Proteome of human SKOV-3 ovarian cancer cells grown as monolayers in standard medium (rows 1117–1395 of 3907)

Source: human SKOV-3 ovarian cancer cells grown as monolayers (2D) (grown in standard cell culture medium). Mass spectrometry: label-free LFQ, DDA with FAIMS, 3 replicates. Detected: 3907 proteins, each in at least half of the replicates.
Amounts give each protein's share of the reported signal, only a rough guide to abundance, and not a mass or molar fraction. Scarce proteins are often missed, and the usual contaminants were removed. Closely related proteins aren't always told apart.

Rank	Gene	Description	Amount (ppm)	Detected in
1117	PRPF8	Pre-mRNA-processing-splicing factor 8	120	3/3
1118	SMARCA5	SWI/SNF-related matrix-associated actin-dependent regulator of chromatin subfamily A member 5	120	3/3
1119	SLTM	SAFB-like transcription modulator	120	3/3
1120	HDGFL2	Hepatoma-derived growth factor-related protein 2	120	3/3
1121	PSMB9	Proteasome subunit beta type-9	120	3/3
1122	CHORDC1	Cysteine and histidine-rich domain-containing protein 1	120	3/3
1123	ARPC2	Actin-related protein 2/3 complex subunit 2	120	3/3
1124	VPS35	Vacuolar protein sorting-associated protein 35	120	3/3
1125	NDUFS5	NADH dehydrogenase [ubiquinone] iron-sulfur protein 5	120	3/3
1126	CSTF2	Cleavage stimulation factor subunit 2	120	3/3
1127	NDUFA8	NADH dehydrogenase [ubiquinone] 1 alpha subcomplex subunit 8	120	3/3
1128	RAB2A	Ras-related protein Rab-2A	120	3/3
1129	PRPF6	Pre-mRNA-processing factor 6	120	3/3
1130	ATP1B1	Sodium/potassium-transporting ATPase subunit beta-1	120	3/3
1131	DLD	Dihydrolipoyl dehydrogenase, mitochondrial	120	3/3
1132	PSMC5	26S proteasome regulatory subunit 8	120	3/3
1133	RNASET2	Ribonuclease T2	120	3/3
1134	MSH6	DNA mismatch repair protein Msh6	120	3/3
1135	FLYWCH2	FLYWCH family member 2	120	3/3
1136	UGP2	UTP--glucose-1-phosphate uridylyltransferase	120	3/3
1137	YBX3	Y-box-binding protein 3	120	3/3
1138	PQBP1	Polyglutamine-binding protein 1	120	3/3
1139	ASPSCR1	Tether containing UBX domain for GLUT4	120	3/3
1140	AP3D1	AP-3 complex subunit delta-1	120	3/3
1141	SKIC8	Superkiller complex protein 8	110	3/3
1142	LSM6	U6 snRNA-associated Sm-like protein LSm6	110	3/3
1143	PSMD9	26S proteasome non-ATPase regulatory subunit 9	110	3/3
1144	ATP5IF1	ATPase inhibitor, mitochondrial	110	3/3
1145	SNAP29	Synaptosomal-associated protein 29	110	3/3
1146	CLTB	Clathrin light chain B	110	3/3
1147	ARHGEF1	Rho guanine nucleotide exchange factor 1	110	3/3
1148	PSMB2	Proteasome subunit beta type-2	110	3/3
1149	UGT1A6/UGT1A8/UGT1A10/…	UDP-glucuronosyltransferase 1A6	110	3/3
1150	BICD2	Protein bicaudal D homolog 2	110	3/3
1151	PAX8	Paired box protein Pax-8	110	3/3
1152	GYG1	Glycogenin-1	110	3/3
1153	NUDT9	ADP-ribose pyrophosphatase, mitochondrial	110	3/3
1154	APMAP	Adipocyte plasma membrane-associated protein	110	3/3
1155	NT5DC1	5'-nucleotidase domain-containing protein 1	110	3/3
1156	TRIR	Telomerase RNA component interacting RNase	110	3/3
1157	UBA2	SUMO-activating enzyme subunit 2	110	3/3
1158	GTF2F1	General transcription factor IIF subunit 1	110	3/3
1159	NSUN2	RNA cytosine C(5)-methyltransferase NSUN2	110	3/3
1160	TSN	Translin	110	3/3
1161	MCM6	DNA replication licensing factor MCM6	110	3/3
1162	L1CAM	Neural cell adhesion molecule L1	110	3/3
1163	APP	Amyloid-beta precursor protein	110	3/3
1164	ILKAP	Integrin-linked kinase-associated serine/threonine phosphatase 2C	110	3/3
1165	AIP	AH receptor-interacting protein	110	3/3
1166	FAM114A1	Protein NOXP20	110	3/3
1167	APPL1	DCC-interacting protein 13-alpha	110	3/3
1168	UGGT1	UDP-glucose:glycoprotein glucosyltransferase 1	110	3/3
1169	ABI1	Abl interactor 1	110	3/3
1170	CIRBP	Cold-inducible RNA-binding protein	110	3/3
1171	GNAS	Guanine nucleotide-binding protein G(s) subunit alpha isoforms short	110	3/3
1172	MRPL47	Large ribosomal subunit protein uL29m	110	3/3
1173	SRP72	Signal recognition particle subunit SRP72	110	3/3
1174	TACSTD2	Tumor-associated calcium signal transducer 2	110	3/3
1175	HMOX2	Heme oxygenase 2	110	3/3
1176	HEBP1	Heme-binding protein 1	110	3/3
1177	STUB1	E3 ubiquitin-protein ligase CHIP	110	3/3
1178	VPS29	Vacuolar protein sorting-associated protein 29	110	3/3
1179	GARS1	Glycine--tRNA ligase	110	3/3
1180	NDUFB7	NADH dehydrogenase [ubiquinone] 1 beta subcomplex subunit 7	110	3/3
1181	BRD4	Bromodomain-containing protein 4	110	3/3
1182	PUF60	Poly(U)-binding-splicing factor PUF60	110	3/3
1183	FGF2	Fibroblast growth factor 2	110	3/3
1184	MCM5	DNA replication licensing factor MCM5	110	3/3
1185	NOP2	28S rRNA (cytosine(4447)-C(5))-methyltransferase	110	3/3
1186	PLOD1	Procollagen-lysine,2-oxoglutarate 5-dioxygenase 1	110	3/3
1187	PSMD13	26S proteasome non-ATPase regulatory subunit 13	110	3/3
1188	ARFGAP1	ADP-ribosylation factor GTPase-activating protein 1	110	3/3
1189	BACC1	BPTF-associated chromatin complex component 1	110	3/3
1190	PAPSS1	Bifunctional 3'-phosphoadenosine 5'-phosphosulfate synthase 1	110	3/3
1191	FTH1	Ferritin heavy chain	100	3/3
1192	SLC25A24	Mitochondrial adenyl nucleotide antiporter SLC25A24	100	3/3
1193	UACA	Uveal autoantigen with coiled-coil domains and ankyrin repeats	100	3/3
1194	UBE2Z	Ubiquitin-conjugating enzyme E2 Z	100	3/3
1195	TXNDC12	Thioredoxin domain-containing protein 12	100	3/3
1196	HINT2	Adenosine 5'-monophosphoramidase HINT2	100	3/3
1197	ARL3	ADP-ribosylation factor-like protein 3	100	3/3
1198	EIF3E	Eukaryotic translation initiation factor 3 subunit E	100	3/3
1199	DDX23	Probable ATP-dependent RNA helicase DDX23	100	3/3
1200	MYO6	Unconventional myosin-VI	100	3/3
1201	NAMPT	Nicotinamide phosphoribosyltransferase	100	3/3
1202	PAWR	PRKC apoptosis WT1 regulator protein	100	3/3
1203	NDUFS6	NADH dehydrogenase [ubiquinone] iron-sulfur protein 6, mitochondrial	100	3/3
1204	RBM39	RNA-binding protein 39	100	3/3
1205	FAM136A	Protein FAM136A	100	3/3
1206	PRPS2	Ribose-phosphate pyrophosphokinase 2	100	3/3
1207	H1-10	Histone H1.10	100	3/3
1208	UBXN1	UBX domain-containing protein 1	100	3/3
1209	NID2	Nidogen-2	100	3/3
1210	RFC4	Replication factor C subunit 4	100	3/3
1211	PRPF3	U4/U6 small nuclear ribonucleoprotein Prp3	99	3/3
1212	SAP18	Histone deacetylase complex subunit SAP18	99	3/3
1213	PTPN11	Tyrosine-protein phosphatase non-receptor type 11	99	3/3
1214	NUP50	Nuclear pore complex protein Nup50	99	3/3
1215	GALK1	Galactokinase	99	3/3
1216	DUSP3	Dual specificity protein phosphatase 3	99	3/3
1217	GATAD2B	Transcriptional repressor p66-beta	99	3/3
1218	EPHX1	Epoxide hydrolase 1	99	3/3
1219	CLIC3	Chloride intracellular channel protein 3	99	3/3
1220	MRPL11	Large ribosomal subunit protein uL11m	99	3/3
1221	INPPL1	Phosphatidylinositol 3,4,5-trisphosphate 5-phosphatase 2	98	3/3
1222	LIG1	DNA ligase 1	98	3/3
1223	FYCO1	FYVE and coiled-coil domain-containing protein 1	98	3/3
1224	ARGLU1	Arginine and glutamate-rich protein 1	98	3/3
1225	SKA3	Spindle and kinetochore-associated protein 3	98	3/3
1226	NEDD8	Ubiquitin-like protein NEDD8	98	2/3
1227	STAU2	Double-stranded RNA-binding protein Staufen homolog 2	98	3/3
1228	RHOG	Rho-related GTP-binding protein RhoG	98	3/3
1229	ARFGAP3	ADP-ribosylation factor GTPase-activating protein 3	97	3/3
1230	USP5	Ubiquitin carboxyl-terminal hydrolase 5	97	3/3
1231	RAP1GDS1	Rap1 GTPase-GDP dissociation stimulator 1	97	3/3
1232	ACTL6A	Actin-like protein 6A	97	3/3
1233	PLXNB2	Plexin-B2	97	3/3
1234	COQ5	2-methoxy-6-polyprenyl-1,4-benzoquinol methylase, mitochondrial	97	3/3
1235	ACOT7	Cytosolic acyl coenzyme A thioester hydrolase	97	3/3
1236	PRPF4	U4/U6 small nuclear ribonucleoprotein Prp4	97	3/3
1237	NOLC1	Nucleolar and coiled-body phosphoprotein 1	97	3/3
1238	FLII	Protein flightless-1 homolog	96	3/3
1239	FAM50A	Protein FAM50A	96	3/3
1240	RBM26	RNA-binding protein 26	96	3/3
1241	MYCBP	c-Myc-binding protein	96	3/3
1242	DNAJB11	DnaJ homolog subfamily B member 11	96	3/3
1243	CHCHD2/CHCHD2P9	Coiled-coil-helix-coiled-coil-helix domain-containing protein 2	96	3/3
1244	DLG1	Disks large homolog 1	96	3/3
1245	TNPO1	Transportin-1	96	3/3
1246	MPG	DNA-3-methyladenine glycosylase	95	3/3
1247	HMGCS1	Hydroxymethylglutaryl-CoA synthase, cytoplasmic	95	3/3
1248	RBM10	RNA-binding protein 10	95	3/3
1249	ECH1	Delta(3,5)-Delta(2,4)-dienoyl-CoA isomerase, mitochondrial	95	3/3
1250	FIP1L1	Pre-mRNA 3'-end-processing factor FIP1	95	3/3
1251	LAMB1	Laminin subunit beta-1	95	3/3
1252	PHLDA1	Pleckstrin homology-like domain family A member 1	95	3/3
1253	PHB2	Prohibitin-2	95	3/3
1254	MT-ATP8	ATP synthase F(0) complex subunit 8	95	3/3
1255	TRA2A	Transformer-2 protein homolog alpha	95	3/3
1256	PDS5A	Sister chromatid cohesion protein PDS5 homolog A	94	3/3
1257	RBM17	Splicing factor 45	94	3/3
1258	SEC23IP	SEC23-interacting protein	94	3/3
1259	PRKAR2A	cAMP-dependent protein kinase type II-alpha regulatory subunit	94	3/3
1260	ARFGAP2	ADP-ribosylation factor GTPase-activating protein 2	94	3/3
1261	ATAD3A	ATPase family AAA domain-containing protein 3A	94	3/3
1262	TRIP11	Thyroid receptor-interacting protein 11	94	3/3
1263	COA4	Cytochrome c oxidase assembly factor 4 homolog, mitochondrial	94	3/3
1264	ACSL3	Fatty acid CoA ligase Acsl3	94	3/3
1265	GCN1	Stalled ribosome sensor GCN1	94	3/3
1266	DIDO1	Death-inducer obliterator 1	94	3/3
1267	TOMM34	Mitochondrial import receptor subunit TOM34	94	3/3
1268	NAPRT	Nicotinate phosphoribosyltransferase	94	3/3
1269	DST	Dystonin	93	3/3
1270	TSG101	Tumor susceptibility gene 101 protein	93	3/3
1271	SMS	Spermine synthase	93	3/3
1272	ADD1	Alpha-adducin	93	3/3
1273	NSF	Vesicle-fusing ATPase	93	3/3
1274	JUP	Junction plakoglobin	93	3/3
1275	SUPT5H	Transcription elongation factor SPT5	93	3/3
1276	SRA1	Steroid receptor RNA activator 1	93	3/3
1277	UTP14A	U3 small nucleolar RNA-associated protein 14 homolog A	93	3/3
1278	FSTL1	Follistatin-related protein 1	92	3/3
1279	HAGH	Hydroxyacylglutathione hydrolase, mitochondrial	92	3/3
1280	HMGN1	Non-histone chromosomal protein HMG-14	92	3/3
1281	PHF6	PHD finger protein 6	92	3/3
1282	AKR7A2	Aflatoxin B1 aldehyde reductase member 2	92	3/3
1283	CHMP3	Charged multivesicular body protein 3	92	3/3
1284	REEP5	Receptor expression-enhancing protein 5	92	3/3
1285	FARSB	Phenylalanine--tRNA ligase beta subunit	92	3/3
1286	SUPT6H	Transcription elongation factor SPT6	91	3/3
1287	TMA7	Translation machinery-associated protein 7	91	3/3
1288	LUC7L	Putative RNA-binding protein Luc7-like 1	91	3/3
1289	MTHFS	5-formyltetrahydrofolate cyclo-ligase	91	3/3
1290	MRPS7	Small ribosomal subunit protein uS7m	91	3/3
1291	DTD1	D-aminoacyl-tRNA deacylase 1	91	3/3
1292	NIPSNAP1	Protein NipSnap homolog 1	91	3/3
1293	RRS1	Ribosome biogenesis regulatory protein homolog	91	3/3
1294	POLR2A	DNA-directed RNA polymerase II subunit RPB1	91	3/3
1295	USP10	Ubiquitin carboxyl-terminal hydrolase 10	91	3/3
1296	ATG3	Ubiquitin-like-conjugating enzyme ATG3	91	3/3
1297	GSTK1	Glutathione S-transferase kappa 1	90	3/3
1298	DHRS2	Dehydrogenase/reductase SDR family member 2, mitochondrial	90	3/3
1299	HMOX1	Heme oxygenase 1	90	3/3
1300	FTSJ3	pre-rRNA 2'-O-ribose RNA methyltransferase FTSJ3	90	3/3
1301	SRP68	Signal recognition particle subunit SRP68	90	3/3
1302	AP1B1	AP-1 complex subunit beta-1	90	3/3
1303	OGFR	Opioid growth factor receptor	90	3/3
1304	PPP1R8	Nuclear inhibitor of protein phosphatase 1	90	3/3
1305	KHDRBS3	KH domain-containing, RNA-binding, signal transduction-associated protein 3	90	3/3
1306	ABHD14B	Putative protein-lysine deacylase ABHD14B	89	3/3
1307	IARS2	Isoleucine--tRNA ligase, mitochondrial	89	3/3
1308	TUBG1/TUBG2	Tubulin gamma-1 chain	89	3/3
1309	ADAM9	Disintegrin and metalloproteinase domain-containing protein 9	89	3/3
1310	MFAP1	Microfibrillar-associated protein 1	89	3/3
1311	PKP3	Plakophilin-3	89	3/3
1312	SNRPA	U1 small nuclear ribonucleoprotein A	89	3/3
1313	KPNA2	Importin subunit alpha-1	89	3/3
1314	TMOD1	Tropomodulin-1	89	3/3
1315	TXNRD1	Thioredoxin reductase 1, cytoplasmic	89	3/3
1316	TMX1	Thioredoxin-related transmembrane protein 1	89	3/3
1317	APOL2	Apolipoprotein L2	88	3/3
1318	TOMM40	Mitochondrial import receptor subunit TOM40 homolog	88	3/3
1319	GBE1	1,4-alpha-glucan-branching enzyme	88	3/3
1320	CLPP	ATP-dependent Clp protease proteolytic subunit, mitochondrial	88	3/3
1321	IL18	Interleukin-18	88	3/3
1322	CLPX	ATP-dependent clpX-like chaperone, mitochondrial	88	3/3
1323	PPP1R7	Protein phosphatase 1 regulatory subunit 7	88	3/3
1324	PYM1	Partner of Y14 and mago	88	3/3
1325	THOP1	Thimet oligopeptidase	88	3/3
1326	CBFB	Core-binding factor subunit beta	88	3/3
1327	SLC25A6	ADP/ATP translocase 3	88	3/3
1328	PGM3	Phosphoacetylglucosamine mutase	87	3/3
1329	SNRNP40	U5 small nuclear ribonucleoprotein 40 kDa protein	87	3/3
1330	QKI	KH domain-containing RNA-binding protein QKI	87	3/3
1331	GNL1	Guanine nucleotide-binding protein-like 1	87	3/3
1332	SMNDC1	Survival of motor neuron-related-splicing factor 30	87	3/3
1333	UQCRC2	Cytochrome b-c1 complex subunit 2, mitochondrial	87	3/3
1334	NUMB	Protein numb homolog	87	3/3
1335	FAM3C	Protein FAM3C	87	3/3
1336	TRIP10	Cdc42-interacting protein 4	87	3/3
1337	MGMT	Methylated-DNA--protein-cysteine methyltransferase	87	3/3
1338	CASP7	Caspase-7	87	3/3
1339	DCTN3	Dynactin subunit 3	87	3/3
1340	PDHA1	Pyruvate dehydrogenase E1 component subunit alpha, somatic form, mitochondrial	87	3/3
1341	BOP1	Ribosome biogenesis protein BOP1	87	3/3
1342	MYG1	MYG1 exonuclease	86	3/3
1343	PFKL	ATP-dependent 6-phosphofructokinase, liver type	86	3/3
1344	AASDHPPT	L-aminoadipate-semialdehyde dehydrogenase-phosphopantetheinyl transferase	86	3/3
1345	PPP1R13L	RelA-associated inhibitor	86	3/3
1346	PCM1	Pericentriolar material 1 protein	86	3/3
1347	MCRIP1	Mapk-regulated corepressor-interacting protein 1	86	3/3
1348	SLC35A4	SLC35A4 upstream open reading frame protein	86	3/3
1349	SCRN1	Secernin-1	86	3/3
1350	TMED9	Transmembrane emp24 domain-containing protein 9	86	3/3
1351	CRTAP	Cartilage-associated protein	85	3/3
1352	TMED10	Transmembrane emp24 domain-containing protein 10	85	3/3
1353	GOLIM4	Golgi integral membrane protein 4	85	3/3
1354	UHRF1	E3 ubiquitin-protein ligase UHRF1	85	3/3
1355	NCOR2	Nuclear receptor corepressor 2	85	3/3
1356	PBDC1	Protein PBDC1	85	3/3
1357	RIC8A	Chaperone Ric-8A	85	3/3
1358	CARHSP1	Calcium-regulated heat-stable protein 1	85	3/3
1359	SPDL1	Protein Spindly	85	3/3
1360	ANKHD1	Ankyrin repeat and KH domain-containing protein 1	85	3/3
1361	CCDC86	Coiled-coil domain-containing protein 86	85	3/3
1362	MTCH2	Mitochondrial carrier homolog 2	85	3/3
1363	SMAP1	Stromal membrane-associated protein 1	85	3/3
1364	ACAT2	Acetyl-CoA acetyltransferase, cytosolic	85	3/3
1365	AP3S1	AP-3 complex subunit sigma-1	85	3/3
1366	TIA1	Cytotoxic granule associated RNA binding protein TIA1	85	3/3
1367	LMAN2	Vesicular integral-membrane protein VIP36	85	3/3
1368	TIPRL	TIP41-like protein	85	3/3
1369	ARPC5L	Actin-related protein 2/3 complex subunit 5-like protein	85	3/3
1370	ZC3H4	Zinc finger CCCH domain-containing protein 4	85	3/3
1371	CLCC1	Chloride channel CLIC-like protein 1	85	3/3
1372	TCEAL4	Transcription elongation factor A protein-like 4	85	3/3
1373	DYNC1LI1	Cytoplasmic dynein 1 light intermediate chain 1	85	3/3
1374	PSMB4	Proteasome subunit beta type-4	84	3/3
1375	LMAN1	Protein ERGIC-53	84	3/3
1376	PDHB	Pyruvate dehydrogenase E1 component subunit beta, mitochondrial	84	3/3
1377	RECQL5	ATP-dependent DNA helicase Q5	84	2/3
1378	TACC3	Transforming acidic coiled-coil-containing protein 3	84	3/3
1379	EIF3K	Eukaryotic translation initiation factor 3 subunit K	84	3/3
1380	NAPA	Alpha-soluble NSF attachment protein	84	3/3
1381	TSFM	Elongation factor Ts, mitochondrial	84	3/3
1382	TWSG1	Twisted gastrulation protein homolog 1	84	3/3
1383	TUBA4A	Tubulin alpha-4A chain	84	3/3
1384	WASF2	Actin-binding protein WASF2	83	3/3
1385	TIMM13	Mitochondrial import inner membrane translocase subunit Tim13	83	3/3
1386	CCDC22	Coiled-coil domain-containing protein 22	83	3/3
1387	LSM12	Protein LSM12	83	3/3
1388	LONP1	Lon protease homolog, mitochondrial	83	3/3
1389	BRK1	Protein BRICK1	83	3/3
1390	LARS1	Leucine--tRNA ligase, cytoplasmic	82	3/3
1391	PRRC2A	Protein PRRC2A	82	3/3
1392	ANKLE2	Ankyrin repeat and LEM domain-containing protein 2	82	3/3
1393	CSRP2	Cysteine and glycine-rich protein 2	82	3/3
1394	MRPL1	Large ribosomal subunit protein uL1m	82	3/3
1395	WASH3P/WASH2P/WASHC1	Putative WAS protein family homolog 3	82	3/3